# CG6621 Tetratricopeptide repeat protein 14 homolog, Drosophila melanogaster

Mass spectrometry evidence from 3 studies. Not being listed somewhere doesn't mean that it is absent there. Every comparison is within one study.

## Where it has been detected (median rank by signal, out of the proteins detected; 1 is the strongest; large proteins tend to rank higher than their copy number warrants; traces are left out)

- prepupa [no. 4200 of 6900 (1 study)]

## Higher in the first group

- Drosophila S2R+ cells; Fl(2)d knockdown vs lacZ control knockdown: quantified only in Fl(2)d knockdown (n=4)

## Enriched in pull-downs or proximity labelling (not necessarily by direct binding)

- oligo-dT polyA+ RNA pull-downs from Drosophila S2 cells; UV crosslinked vs non-crosslinked: quantified only in UV (n=3)